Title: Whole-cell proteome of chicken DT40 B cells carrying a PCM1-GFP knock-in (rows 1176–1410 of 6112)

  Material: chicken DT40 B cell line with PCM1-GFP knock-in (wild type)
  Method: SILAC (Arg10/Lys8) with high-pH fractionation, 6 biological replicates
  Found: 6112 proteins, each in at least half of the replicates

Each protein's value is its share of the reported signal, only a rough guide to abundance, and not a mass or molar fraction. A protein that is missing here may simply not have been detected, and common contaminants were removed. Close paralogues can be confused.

1176. PGM2, Uncharacterized protein; 130 ppm
1177. GCC2, Uncharacterized protein; 130 ppm
1178. SUCLA2, Succinate-CoA ligase subunit beta; 130 ppm
1179. RPS24, Isoform of A0A1D5PGS1, 40S ribosomal protein S24; 130 ppm
1180. UFL1, E3 UFM1-protein ligase 1; 130 ppm
1181. HSD17B4, 17-beta-hydroxysteroid dehydrogenase type IV; 130 ppm
1182. MOB1A, Uncharacterized protein; 130 ppm
1183. DEF6, Uncharacterized protein; 130 ppm
1184. WDR4, tRNA (guanine-N(7)-)-methyltransferase non-catalytic subunit WDR4; 130 ppm
1185. SAMM50, Uncharacterized protein; 130 ppm
1186. FAM98A, Uncharacterized protein; 130 ppm
1187. NOP16, Uncharacterized protein; 130 ppm
1188. RBM5, Uncharacterized protein; 130 ppm
1189. SBNO1, Protein strawberry notch homolog 1; 130 ppm
1190. HPRT1, Hypoxanthine-guanine phosphoribosyltransferase; 130 ppm
1191. RFTN1, Raftlin; 130 ppm
1192. ANKMY2, Ankyrin repeat and MYND domain-containing protein 2; 130 ppm
1193. CAND2, Uncharacterized protein; 130 ppm
1194. MBD3, Isoform of A0A1D5PBX2, Uncharacterized protein; 130 ppm
1195. KRR1, Isoform of A0A1L1RRX0, KRR1 small subunit processome component; 130 ppm
1196. WAPL, Isoform of A0A1D5PYQ6, Uncharacterized protein; 130 ppm
1197. DYNLRB1, Isoform of A0A1D5PNS8, Uncharacterized protein; 130 ppm
1198. PMM2, Phosphomannomutase; 130 ppm
1199. SCD, Uncharacterized protein; 130 ppm
1200. NCKAP1L, Isoform of A0A1D5PV09, Uncharacterized protein; 130 ppm
1201. SEC22B, Vesicle-trafficking protein SEC22b; 130 ppm
1202. TIMM9, Mitochondrial import inner membrane translocase subunit Tim9; 120 ppm
1203. AP1G1, Uncharacterized protein; 120 ppm
1204. A0A1D5PZP4, Isoform of A0A1D5PZV8, Uncharacterized protein; 120 ppm
1205. CBX3, Isoform of A0A1D5PEX8, Chromobox protein (CHCB2); 120 ppm
1206. CISD1, Isoform of A0A1L1RMX8, Uncharacterized protein; 120 ppm
1207. YWHAG, 14-3-3 protein gamma; 120 ppm
1208. TACC3, Isoform of F1NCL7, Uncharacterized protein; 120 ppm
1209. HSD17B7, Isoform of A0A1D5PWW3, Uncharacterized protein; 120 ppm
1210. RAD21, Uncharacterized protein; 120 ppm
1211. SNRPD1, Isoform of A0A1D5PV79, Uncharacterized protein; 120 ppm
1212. ARPP19, cAMP-regulated phosphoprotein 19; 120 ppm
1213. CUL1, Uncharacterized protein; 120 ppm
1214. ZNF207, Isoform of A0A1L1RN95, Uncharacterized protein; 120 ppm
1215. HSD17B11, Uncharacterized protein; 120 ppm
1216. mesd, LRP chaperone MESD; 120 ppm
1217. GPS1, Isoform of F1NB10, Uncharacterized protein; 120 ppm
1218. FTSJ3, pre-rRNA 2'-O-ribose RNA methyltransferase FTSJ3; 120 ppm
1219. STAM2, Signal transducing adapter molecule 2; 120 ppm
1220. NDUFA4, Isoform of A0A1L1RIQ5, Uncharacterized protein; 120 ppm
1221. PSMD9, Uncharacterized protein; 120 ppm
1222. DIAPH1, Uncharacterized protein; 120 ppm
1223. NDUFS8, Uncharacterized protein; 120 ppm
1224. NIFK, Uncharacterized protein; 120 ppm
1225. MRPS11, Uncharacterized protein; 120 ppm
1226. NEMF, Uncharacterized protein; 120 ppm
1227. apoAIV, Apolipoprotein AIV; 120 ppm
1228. ENOPH1, Enolase-phosphatase E1; 120 ppm
1229. CBR1, Uncharacterized protein; 120 ppm
1230. NUDT1, Uncharacterized protein; 120 ppm
1231. UAP1, Uncharacterized protein; 120 ppm
1232. UQCRFS1, Cytochrome b-c1 complex subunit Rieske, mitochondrial; 120 ppm
1233. PRIM1, Isoform of A0A1D5P0T5, DNA primase; 120 ppm
1234. HSDL2, Uncharacterized protein; 120 ppm
1235. CAPN1, Uncharacterized protein; 120 ppm
1236. AP3B1, Isoform of A0A1D5PAF9, AP-3 complex subunit beta; 120 ppm
1237. MANF, Uncharacterized protein; 120 ppm
1238. IK, Isoform of A0A1D5PRG8, Uncharacterized protein; 120 ppm
1239. VPS29, Vacuolar protein sorting-associated protein 29; 120 ppm
1240. NOP14, Uncharacterized protein; 120 ppm
1241. PTCD3, Uncharacterized protein; 120 ppm
1242. OAT, Uncharacterized protein; 120 ppm
1243. CHERP, Isoform of A0A1D5PIK0, Uncharacterized protein; 120 ppm
1244. RABEP1, Uncharacterized protein; 120 ppm
1245. A0A1D5PGS8, Uncharacterized protein; 120 ppm
1246. MARCKS, Myristoylated alanine-rich C-kinase substrate; 120 ppm, detected in 5 of 6
1247. F1NWZ3, Isoform of A0A1D5PU44, Uncharacterized protein; 120 ppm
1248. AKAP9, Uncharacterized protein; 120 ppm
1249. PSMF1, Uncharacterized protein; 120 ppm
1250. SMNDC1, Uncharacterized protein; 120 ppm
1251. RAB2A, Ras-related protein Rab-2A; 120 ppm
1252. UBE2I, SUMO-conjugating enzyme UBC9; 120 ppm
1253. FIP1L1, Uncharacterized protein; 120 ppm
1254. ACBD6, Uncharacterized protein; 120 ppm
1255. ARFGAP2, Uncharacterized protein; 120 ppm
1256. A0A1D5PYP5, Uncharacterized protein; 120 ppm
1257. A0A1D5PB54, Uncharacterized protein; 110 ppm
1258. P08284, Histone H1.01; 110 ppm
1259. TOR1AIP1, Uncharacterized protein; 110 ppm
1260. E1BVK8, Uncharacterized protein; 110 ppm
1261. POLR2E, Uncharacterized protein; 110 ppm
1262. PAK1IP1, p21-activated protein kinase-interacting protein 1-like; 110 ppm
1263. RBM12B, Uncharacterized protein; 110 ppm
1264. NPLOC4, Isoform of E1BZJ3, Uncharacterized protein; 110 ppm
1265. ESF1, Uncharacterized protein; 110 ppm
1266. BCAT1, Branched-chain-amino-acid aminotransferase; 110 ppm
1267. GFPT2, Uncharacterized protein; 110 ppm
1268. ISY1, Uncharacterized protein; 110 ppm
1269. LYRM4, Uncharacterized protein; 110 ppm
1270. GTF2B, Isoform of F1NXP2, Uncharacterized protein; 110 ppm
1271. QTRT2, Queuine tRNA-ribosyltransferase accessory subunit 2; 110 ppm
1272. PUM3, Uncharacterized protein; 110 ppm
1273. SRI, Uncharacterized protein; 110 ppm
1274. MOCS3, Adenylyltransferase and sulfurtransferase MOCS3; 110 ppm
1275. MRTO4, Uncharacterized protein; 110 ppm
1276. CTSA, Isoform of F1NIN2, Carboxypeptidase; 110 ppm
1277. LTV1, Uncharacterized protein; 110 ppm
1278. SMG1, Uncharacterized protein; 110 ppm
1279. ALDH5A1, Uncharacterized protein; 110 ppm
1280. DYNC1I2, Isoform of A0A1D5PGM1, Uncharacterized protein; 110 ppm
1281. SPECC1, Uncharacterized protein; 110 ppm
1282. URB1, Uncharacterized protein; 110 ppm
1283. DNAJC10, Uncharacterized protein; 110 ppm
1284. LSG1, Large subunit GTPase 1 homolog; 110 ppm
1285. PKN2, Uncharacterized protein; 110 ppm
1286. DNMT1, DNA (cytosine-5)-methyltransferase 1; 110 ppm
1287. PCBD2, Pterin-4-alpha-carbinolamine dehydratase 2; 110 ppm
1288. CHORDC1, Cysteine and histidine-rich domain-containing protein 1; 110 ppm
1289. WDR5, Uncharacterized protein; 110 ppm
1290. TARDBP, TAR DNA-binding protein 43; 110 ppm
1291. DNPEP, Isoform of F1NWA8, Uncharacterized protein; 110 ppm
1292. SEPHS1, Uncharacterized protein; 110 ppm
1293. ZNF622, Cytoplasmic 60S subunit biogenesis factor ZNF622; 110 ppm
1294. NDUFA10, NADH dehydrogenase [ubiquinone] 1 alpha subcomplex subunit 10, mitochondrial; 110 ppm
1295. A0A1D5PVN8, Uncharacterized protein; 110 ppm
1296. STXBP1, Syntaxin-binding protein 1; 110 ppm
1297. NUP85, Uncharacterized protein; 110 ppm
1298. SQRDL, Isoform of A0A1D5P3J7, Uncharacterized protein; 110 ppm
1299. PSMB4, Proteasome subunit beta type; 110 ppm
1300. NOLC1, Uncharacterized protein; 110 ppm
1301. ATP6V1A, V-type proton ATPase catalytic subunit A; 110 ppm
1302. RPS23, Uncharacterized protein; 110 ppm
1303. BCAS2, Uncharacterized protein; 110 ppm
1304. MMS19, Uncharacterized protein; 110 ppm
1305. COPS5, Uncharacterized protein; 110 ppm
1306. A0A1D5NUX8, Uncharacterized protein; 110 ppm
1307. TAF4, Uncharacterized protein; 110 ppm
1308. SNX2, Isoform of A0A1D5PZ41, Uncharacterized protein; 110 ppm
1309. FAM129A, Uncharacterized protein; 110 ppm
1310. TPD52, Isoform of A0A1D5NVL9, Putative uncharacterized protein; 110 ppm
1311. PPP6R3, Serine/threonine-protein phosphatase 6 regulatory subunit 3; 110 ppm
1312. SEC24C, SEC24 homolog C, COPII coat complex component; 110 ppm
1313. NMNAT1, Nicotinamide-nucleotide adenylyltransferase; 110 ppm
1314. ZNF830, Uncharacterized protein; 110 ppm
1315. IGLL1, Ig lambda chain C region; 110 ppm
1316. OXSR1, Uncharacterized protein; 110 ppm
1317. EPB41, Erythroid protein 4.1; 110 ppm
1318. CTPS1, Isoform of A0A1D5PBN4, CTP synthase; 110 ppm
1319. DHCR24, Uncharacterized protein; 110 ppm
1320. SF3B5, Uncharacterized protein; 110 ppm
1321. PPP1R8, Isoform of A0A1D5PAC8, Uncharacterized protein; 110 ppm
1322. NELFB, Uncharacterized protein; 110 ppm
1323. NOB1, Uncharacterized protein; 110 ppm
1324. NAE1, NEDD8-activating enzyme E1 regulatory subunit; 110 ppm
1325. RAB21, Uncharacterized protein; 110 ppm
1326. P08287, Histone H1.11L; 110 ppm
1327. GLRX5, Uncharacterized protein; 110 ppm
1328. POR, NADPH--cytochrome P450 reductase; 110 ppm
1329. TBC1D15, Uncharacterized protein; 110 ppm
1330. RQCD1, CCR4-NOT transcription complex subunit 9; 110 ppm
1331. NFU1, Isoform of A0A1D5NZB9, Uncharacterized protein; 110 ppm
1332. LSM3, Uncharacterized protein; 110 ppm
1333. PMVK, Phosphomevalonate kinase; 110 ppm
1334. PHF3, Isoform of A0A1D5NXL6, Uncharacterized protein; 110 ppm
1335. CCDC90B, Uncharacterized protein; 110 ppm
1336. ATP5J2, Uncharacterized protein; 110 ppm
1337. EMC8, Uncharacterized protein; 110 ppm
1338. CTDP1, Uncharacterized protein; 110 ppm
1339. A0A1L1RU00, Uncharacterized protein; 110 ppm
1340. A0A1L1RNS1, Uncharacterized protein; 110 ppm
1341. TFG, Isoform of E1C0T1, Uncharacterized protein; 110 ppm
1342. F1NF84, Uncharacterized protein; 110 ppm
1343. U2AF1, Isoform of A0A1D5P3U0, U2snRNP auxiliary factor small subunit; 100 ppm
1344. LSM6, Isoform of A0A1D5PH33, Uncharacterized protein; 100 ppm
1345. USP24, Isoform of A0A1D5P9F2, Uncharacterized protein; 100 ppm
1346. PYGL, Alpha-1,4 glucan phosphorylase; 100 ppm
1347. MRPL21, Uncharacterized protein; 100 ppm
1348. POLB, Isoform of A0A1D5PMQ6, Uncharacterized protein; 100 ppm
1349. WDHD1, Uncharacterized protein; 100 ppm
1350. ABI1, Uncharacterized protein; 100 ppm
1351. ANAPC1, Uncharacterized protein; 100 ppm
1352. EIF2B1, Uncharacterized protein; 100 ppm
1353. BLNK, B-cell linker protein; 100 ppm
1354. Gga.8366, Uncharacterized protein; 100 ppm
1355. GOLM2, Protein GOLM2; 100 ppm
1356. UBE2L3, Isoform of Q5ZKN7, Uncharacterized protein; 100 ppm
1357. PCMT1, Protein-L-isoaspartate(D-aspartate) O-methyltransferase; 100 ppm
1358. RARS1, Arginine--tRNA ligase, cytoplasmic; 100 ppm
1359. NDUFS2, Isoform of A0A1D5P3B3, Uncharacterized protein; 100 ppm
1360. CUL3, Uncharacterized protein; 100 ppm
1361. IST1, Uncharacterized protein; 100 ppm
1362. PAM16, Isoform of A0A1D5PRU5, Coronin; 100 ppm
1363. BOD1L1, Uncharacterized protein; 100 ppm
1364. CWF19L1, Uncharacterized protein; 100 ppm
1365. DHODH, Dihydroorotate dehydrogenase (quinone), mitochondrial; 100 ppm
1366. NUDT21, Uncharacterized protein; 100 ppm
1367. RTN4, Reticulon; 100 ppm
1368. LARP7, Uncharacterized protein; 100 ppm
1369. CTNNBL1, Uncharacterized protein; 100 ppm
1370. REXO2, Isoform of A0A1D5PY16, Uncharacterized protein; 100 ppm
1371. ATP1B1, Sodium/potassium-transporting ATPase subunit beta-1; 100 ppm
1372. MGEA5, Protein O-GlcNAcase; 100 ppm
1373. p95-APP2, p95-APP2; 100 ppm
1374. FAM103A1, Family with sequence similarity 103 member A1; 100 ppm
1375. RRP7A, Uncharacterized protein; 100 ppm
1376. TTC1, Isoform of A0A1D5PW73, Uncharacterized protein; 100 ppm
1377. SUGT1, Uncharacterized protein; 100 ppm
1378. PGRMC1, Membrane-associated progesterone receptor component 1; 100 ppm
1379. CD2AP, Uncharacterized protein; 100 ppm
1380. ATL2, Uncharacterized protein; 100 ppm
1381. MYCBP2, Isoform of A0A1D5P7R9, Uncharacterized protein; 100 ppm
1382. MTPAP, Uncharacterized protein; 100 ppm
1383. WDR3, Uncharacterized protein; 99 ppm
1384. LOC418811, Putative glutamine amidotransferase like class 1 domain containing 3A-like1; 99 ppm
1385. A0A1D5PK62, Uncharacterized protein; 99 ppm
1386. POLA1, DNA polymerase; 99 ppm
1387. SNX6, Sorting nexin; 99 ppm
1388. CHMP6, Charged multivesicular body protein 6; 99 ppm
1389. ACAP2, Arf-GAP with coiled-coil, ANK repeat and PH domain-containing protein 2; 98 ppm
1390. BIRC6, Uncharacterized protein; 98 ppm
1391. DUT, Uncharacterized protein; 98 ppm
1392. PRKCD, Isoform of F1P3G1, Protein kinase C delta type; 98 ppm
1393. PPP2R4, Serine/threonine-protein phosphatase 2A activator; 98 ppm
1394. SEC23IP, Uncharacterized protein; 98 ppm
1395. A0A1L1RJ87, Uncharacterized protein; 98 ppm
1396. LOC771069, NADB-LER2; 98 ppm
1397. RBM27, Uncharacterized protein; 98 ppm
1398. MTHFD2, Bifunctional methylenetetrahydrofolate dehydrogenase/cyclohydrolase, mitochondrial; 98 ppm
1399. NOL11, Nucleolar protein 11; 97 ppm
1400. CLTA, Clathrin light chain; 97 ppm
1401. CAPN11, Calpain-1 catalytic subunit; 97 ppm
1402. YTHDF1, Uncharacterized protein; 97 ppm
1403. RPS17, Small ribosomal subunit protein eS17; 97 ppm
1404. F1NN38, Palmitoyltransferase; 96 ppm
1405. STAU2, Isoform of A0A1D5PAM6, Uncharacterized protein; 96 ppm
1406. POLE3, Uncharacterized protein; 96 ppm
1407. TMEM87A, Uncharacterized protein; 96 ppm
1408. HNRNPD, Uncharacterized protein; 96 ppm
1409. R4GFX3, Isoform of A0A1D5P3C4, Uncharacterized protein; 96 ppm
1410. ANKHD1, Uncharacterized protein; 96 ppm